Mus musculus Far upstream element-binding protein 2 (Khsrp) (entries 1 to 250 of 500)

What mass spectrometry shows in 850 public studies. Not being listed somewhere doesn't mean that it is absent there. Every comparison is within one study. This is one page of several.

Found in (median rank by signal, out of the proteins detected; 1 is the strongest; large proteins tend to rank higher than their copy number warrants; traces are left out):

• lung adenocarcinoma cells | #91 of 5500 (1 study)
• TtT/GF cells | #65 of 2000 (1 study)
• hematopoietic stem cells | #62 of 1500 (3 studies, 48 to 170)
• embryo head | #140 of 7400 (1 study)
• blood basophils | #100 of 3700 (1 study)
• activated splenocytes | #120 of 5000 (1 study)
• liver sinusoidal endothelial cells | #140 of 6500 (1 study)
• kidney medullary cells | #120 of 4200 (1 study)
• bone marrow pro/pre-B cells | #120 of 4200 (1 study)
• B16-F10 cells | #170 of 7400 (1 study)
• neocortex | #150 of 5100 (1 study)
• pancreatic epithelial cells | #150 of 5400 (1 study)
• KPK cells | #130 of 3700 (1 study)
• forebrain excitatory neurons | #140 of 4700 (1 study)
• KP-1 cells | #130 of 3600 (1 study)
• preMegE bone marrow progenitors | #140 of 4200 (1 study)
• ML-1 cells | #180 of 7000 (1 study)
• lung tumor | #150 of 5000 (2 studies, 98 to 210)
• blood progenitor cells | #200 of 8300 (1 study)
• alveolar type 2 cells | #140 of 3700 (1 study)
• hepatoma cells | #210 of 8600 (1 study)
• preCFU-E bone marrow progenitors | #150 of 4400 (1 study)
• MH22a cells | #190 of 6300 (1 study)
• spinal cord stem cell cultures | #170 of 4900 (1 study)
• fibroblasts | #190 of 6400 (2 studies, 160 to 230)
• mIMCD-3 cells | #170 of 5100 (2 studies, 160 to 180)
• skin fibroblasts | #180 of 5400 (1 study)
• activated B cells | #220 of 7800 (2 studies, 190 to 240)
• lineage-negative bone marrow cells | #160 of 4000 (1 study)
• spleen B cells | #190 of 5900 (2 studies, 190 to 200)
• posterior presomitic mesoderm | #220 of 7400 (1 study)
• somites | #220 of 7500 (1 study)
• induced regulatory T cells | #160 of 3800 (1 study)
• retinal progenitor cells | #180 of 4700 (1 study)
• spermatocytes | #220 of 7000 (1 study)
• neural retina | #210 of 6200 (2 studies, 200 to 220)
• neural stem cells | #160 of 3600 (4 studies, 150 to 350)
• anterior presomitic mesoderm | #240 of 7500 (1 study)
• intestine | #240 of 7600 (3 studies, 200 to 580)
• thymus | #250 of 7800 (3 studies, 91 to 270)
• ovary | #240 of 6900 (2 studies, 230 to 250)
• B cells | #230 of 6000 (3 studies, 180 to 300)
• Th17 cells | #200 of 4600 (2 studies, 87 to 310)
• Th2 cells | #250 of 7200 (2 studies, 220 to 290)
• AML cells | #230 of 5600 (1 study)
• cortical neurons (Mus musculus with West Nile virus) | #210 of 4800 (1 study)
• muscle satellite cells | #160 of 2700 (1 study)
• bone marrow inflammatory monocytes | #250 of 6700 (1 study)
• lymph node T cells | #260 of 7000 (1 study)
• head | #240 of 5800 (1 study)
• naive CD4+ T cells | #190 of 3500 (4 studies, 61 to 440)
• mast cells | #260 of 6600 (1 study)
• LLC cells | #240 of 5500 (1 study)
• neural progenitor cells | #160 of 2400 (3 studies, 140 to 260)
• forearm bone | #260 of 6400 (1 study)
• BMA3.1A7 cells | #240 of 5500 (1 study)
• pancreatic cancer organoids | #230 of 5100 (1 study)
• embryonic cerebral cortex | #250 of 6200 (2 studies, 230 to 270)
• abscess interface (Mus musculus with Staphylococcus aureus) | #150 of 2200 (1 study)
• cardiac outflow tract | #260 of 6200 (1 study)
• B16 cells | #250 of 5600 (1 study)
• pelvis | #270 of 6100 (1 study)
• muscle stem cells | #270 of 5900 (2 studies, 130 to 400)
• Renca cells | #110 of 920 (1 study)
• Hoxb8-FL cells | #180 of 2600 (1 study)
• LM3 cells | #270 of 5800 (1 study)
• spleen T cells | #210 of 3300 (1 study)
• AML12 cells | #230 of 4100 (3 studies, 200 to 570)
• T cells | #260 of 5100 (4 studies, 160 to 340)
• MutuDC cells | #290 of 6400 (1 study)
• fetal liver HSPCs | #220 of 3800 (1 study)
• dentate gyrus granule cell layer | #220 of 3700 (1 study)
• pancreatic cancer cells | #310 of 7100 (1 study)
• splenic CD4+ T cells | #150 of 1700 (1 study)
• CD4+ T cells | #290 of 6100 (9 studies, middle half 260 to 380)
• E0771 cells | #290 of 6000 (1 study)
• leukemia stem cells | #290 of 6100 (2 studies, 260 to 330)
• rod photoreceptors | #120 of 1100 (1 study)
• BV-2 cells | #300 of 6000 (5 studies, 120 to 760)
• spinal cord neural stem cells | #280 of 5400 (1 study)
• tail tendon | #190 of 2300 (1 study)
• EpH4 cells | #170 of 1800 (1 study)
• cytotoxic T cells | #320 of 6600 (5 studies, 250 to 340)
• spleen | #310 of 6100 (13 studies, middle half 170 to 410)
• marginal zone B cells | #280 of 4900 (1 study)
• intestinal organoids | #270 of 4600 (3 studies, 260 to 340)
• splenic marginal zone B cells | #280 of 4900 (1 study)
• CD8+ T cells | #320 of 6500 (15 studies, middle half 260 to 350)
• round spermatids | #310 of 6100 (2 studies, 190 to 430)
• dendritic cells | #94 of 560 (1 study)
• type II pneumocytes | #160 of 1600 (1 study)
• kidney abscess (Mus musculus with Staphylococcus aureus) | #180 of 2100 (1 study)
• glomeruli | #400 of 9700 (1 study)
• inhibitory forebrain neurons | #250 of 3800 (1 study)
• pre-B cells | #220 of 3000 (2 studies, 180 to 270)
• peritoneal exudate cells | #280 of 4700 (1 study)
• blastocyst | #270 of 4200 (5 studies, 180 to 450)
• J774A.1 cells | #320 of 5900 (1 study)
• cortical neurons | #290 of 4900 (9 studies, middle half 210 to 650)
• dorsal root ganglion macrophages | #180 of 1900 (1 study)
• retina | #230 of 3000 (16 studies, middle half 140 to 350)
• pluripotent stem cells | #360 of 7000 (1 study)
• hepatocellular carcinoma tumor | #140 of 1100 (1 study)
• spermatogonia | #340 of 5900 (2 studies, 330 to 350)
• Neuro-2a cells | #320 of 5200 (4 studies, 140 to 510)
• Hoxb8 progenitor cells | #310 of 4800 (1 study)
• testis | #310 of 4800 (10 studies, middle half 270 to 510)
• activated CD4+ T cells | #310 of 4600 (2 studies, 300 to 320)
• Y1 cells | #270 of 3400 (1 study)
• CT26 cells | #210 of 2100 (1 study)
• RAW264.7 cells (Mus musculus with Streptococcus suis) | #250 of 2800 (1 study)
• neuroblastoma tumor | #430 of 8200 (2 studies, 320 to 540)
• cone photoreceptors | #160 of 1100 (1 study)
• MEF cells | #340 of 5100 (1 study)
• liver endothelial cells | #300 of 4100 (1 study)
• naive CD8+ T cells | #330 of 4700 (2 studies, 130 to 530)
• bEnd.3 cells | #350 of 5300 (2 studies, 280 to 420)
• embryonic stem cells | #340 of 4900 (26 studies, middle half 250 to 440)
• Ba/F3 cells | #340 of 4900 (3 studies, 130 to 400)
• microglia | #370 of 5600 (10 studies, middle half 250 to 750)
• colon epithelium (Mus musculus with Citrobacter rodentium) | #390 of 6300 (1 study)
• NIH-3T3 cells | #330 of 4300 (9 studies, middle half 180 to 440)
• bone marrow monocytes | #320 of 4100 (1 study)
• bone marrow neutrophils | #310 of 3700 (4 studies, 220 to 440)
• gastruloids | #360 of 5000 (1 study)
• MPC3 cells | #260 of 2500 (1 study)
• embryonic fibroblasts | #360 of 4800 (26 studies, middle half 270 to 560)
• IMG microglial cells | #450 of 7700 (2 studies, 380 to 520)
• olfactory bulb | #310 of 3600 (3 studies, 280 to 620)
• T-cell blasts | #330 of 4100 (1 study)
• femur | #320 of 3700 (2 studies, 190 to 450)
• C2C12 cells | #410 of 6100 (2 studies, 280 to 540)
• cochlea | #190 of 1300 (1 study)
• hematopoietic progenitor cells | #430 of 6600 (1 study)
• trachea | #190 of 1300 (1 study)
• lung neutrophils | #340 of 4000 (2 studies, 330 to 360)
• primary myoblasts | #390 of 5000 (2 studies, 370 to 410)
• intestinal epithelial cells | #470 of 7300 (1 study)
• immortalized bone marrow-derived macrophages | #370 of 4400 (5 studies, 260 to 560)
• RAW264.7 cells | #340 of 3800 (6 studies, 210 to 480)
• large intestine | #480 of 7300 (1 study)
• GT1-7 cells | #350 of 3700 (1 study)
• cecal submucosal edema | #260 of 2100 (1 study)
• natural killer cells | #390 of 4600 (1 study)
• immortalized macrophages | #340 of 3400 (2 studies, 260 to 430)
• calvaria | #400 of 4600 (1 study)
• sublingual gland | #370 of 3900 (1 study)
• iKras PDAC cells | #430 of 5100 (1 study)
• kidney cortex | #250 of 1800 (1 study)
• cortical GFP-negative cells | #380 of 3900 (2 studies, 250 to 510)
• cortical projection neurons | #230 of 1400 (1 study)
• Pfa1 cells | #390 of 4100 (1 study)
• colon epithelial cells | #420 of 4700 (5 studies, 280 to 850)
• pulmonary artery smooth muscle cells | #290 of 2200 (1 study)
• cortical cultures | #320 of 2700 (2 studies, 82 to 560)
• lung fibroblasts | #520 of 7100 (1 study)
• back skin | #380 of 3600 (1 study)
• pancreas | #520 of 7000 (3 studies, 260 to 1500)
• small cell lung cancer cells | #480 of 5700 (1 study)
• CLU177 cells | #410 of 4100 (1 study)
• mammary tumor cells | #330 of 2800 (2 studies, 290 to 380)
• NCU10K cells | #380 of 3600 (1 study)
• osteoclasts | #380 of 3400 (1 study)
• cardiac endothelial cells | #300 of 2100 (1 study)
• monocytic MDSCs | #280 of 1900 (1 study)
• colon crypt stem cells | #260 of 1600 (1 study)
• pancreatic beta cells | #350 of 2700 (2 studies, 140 to 560)
• RIL-175 cells | #290 of 1900 (1 study)
• LSK hematopoietic stem and progenitor cells | #270 of 1500 (1 study)
• 3T3-L1 adipocytes | #380 of 3000 (1 study)
• N9 microglia | #560 of 6300 (1 study)
• intestinal crypts | #440 of 3800 (2 studies, 270 to 600)
• NSC-34 cells | #570 of 6300 (1 study)
• macrophages | #530 of 5500 (2 studies, 330 to 730)
• forepaw | #430 of 3500 (1 study)
• bone marrow-derived macrophages | #440 of 3600 (13 studies, middle half 380 to 670)
• lung tumor-derived cells | #310 of 1800 (1 study)
• forebrain | #520 of 4700 (2 studies, 440 to 600)
• MC3T3 cells | #170 of 480 (1 study)
• dentate gyrus | #470 of 3800 (2 studies, 280 to 670)
• peritoneal macrophages | #640 of 6800 (1 study)
• hippocampal neurons | #660 of 7300 (2 studies, 630 to 700)
• CGR8 cells | #610 of 6000 (1 study)
• Pfa1 embryonic fibroblasts | #340 of 1900 (1 study)
• stomach | #690 of 7700 (3 studies, 570 to 800)
• astrocytes | #660 of 6800 (2 studies, 480 to 840)
• podocytes | #590 of 5500 (2 studies, 380 to 800)
• colon absorptive progenitor cells | #330 of 1600 (1 study)
• cortical cultures (Mus musculus with Human alphaherpesvirus 1) | #520 of 4100 (1 study)
• jejunum | #500 of 3600 (3 studies, 480 to 510)
• mini-oocytes | #650 of 6000 (1 study)
• bone marrow | #430 of 2600 (5 studies, 360 to 550)
• lung endothelial cells | #250 of 900 (1 study)
• renal proximal tubule cells | #380 of 2000 (1 study)
• pancreatic islets | #640 of 5700 (6 studies, 330 to 1500)
• activated T cells | #410 of 2300 (1 study)
• hippocampal CA pyramidal cell layer | #530 of 3800 (1 study)
• peritoneal mast cells | #590 of 4700 (1 study)
• visceral adipose tissue | #690 of 6300 (2 studies, 280 to 1100)
• cerebellum | #520 of 3500 (12 studies, middle half 340 to 660)
• C2C12 myotubes | #540 of 3700 (4 studies, 410 to 1500)
• reprogrammed hepatocytes | #550 of 3800 (1 study)
• colon (Mus musculus with Citrobacter rodentium) | #620 of 4700 (1 study)
• cultured microglia | #750 of 7000 (1 study)
• distal colon | #700 of 6000 (1 study)
• glomerulus | #580 of 4200 (5 studies, 240 to 950)
• lung | #650 of 5000 (21 studies, middle half 490 to 760)
• diaphragm | #720 of 6100 (1 study)
• midbrain | #670 of 5100 (1 study)
• cecum | #620 of 4200 (1 study)
• MIN6 cells | #720 of 5600 (2 studies, 620 to 810)
• subcutaneous adipose tissue | #760 of 6200 (2 studies, 470 to 1000)
• γδT17 cells | #760 of 6100 (1 study)
• cortical astrocytes | #600 of 3900 (2 studies, 430 to 770)
• mesangial cells | #570 of 3500 (1 study)
• Hoxb8-derived neutrophils | #610 of 3900 (1 study)
• colon enterocytes | #380 of 1500 (1 study)
• lymph node fibroblastic reticular cells | #520 of 2800 (1 study)
• glomerular endothelial cells | #630 of 4000 (1 study)
• late 2-cell embryo | #720 of 5200 (2 studies, 660 to 780)
• bone marrow stromal cells | #280 of 800 (1 study)
• colon secretory progenitor cells | #340 of 1100 (1 study)
• suprachiasmatic nucleus | #390 of 1500 (1 study)
• colon tuft cells | #290 of 830 (1 study)
• kidney glomerulus | #950 of 8800 (1 study)
• Hepa 1-6 cells | #800 of 6100 (2 studies, 690 to 910)
• proximal colon | #790 of 5900 (1 study)
• submandibular gland | #650 of 3900 (1 study)
• splenic red pulp macrophages | #840 of 6400 (1 study)
• prefrontal cortex | #780 of 5600 (4 studies, 320 to 830)
• primary hepatocytes | #740 of 4900 (2 studies, 440 to 1000)
• alveolar macrophages | #670 of 4000 (1 study)
• colonic mucus | #410 of 1500 (1 study)
• Paneth cells | #720 of 4600 (1 study)
• colon | #610 of 3300 (12 studies, middle half 520 to 680)
• heart endothelial cells | #310 of 820 (1 study)
• subcutaneous white adipose tissue | #830 of 5900 (2 studies, 800 to 860)
• Paneth cells (Mus musculus with Salmonella enterica) | #730 of 4600 (1 study)
• 8-cell embryo | #680 of 3900 (2 studies, 520 to 850)
• gonadal adipose tissue | #880 of 6400 (1 study)
• brain | #730 of 4400 (43 studies, middle half 570 to 1000)
• frontal cortex | #810 of 5400 (2 studies, 780 to 830)
• thalamus | #800 of 5200 (2 studies, 740 to 860)
• primary neurons | #1100 of 9200 (1 study)
• cerebral cortex | #740 of 4400 (16 studies, middle half 560 to 900)
• calvarial osteoblasts | #780 of 4800 (1 study)
• cortico-hippocampal neurons | #700 of 3800 (1 study)
• hepatocytes | #710 of 3900 (5 studies, 270 to 1000)
• preosteoclasts | #850 of 5600 (1 study)
• intestinal dendritic cells | #280 of 580 (1 study)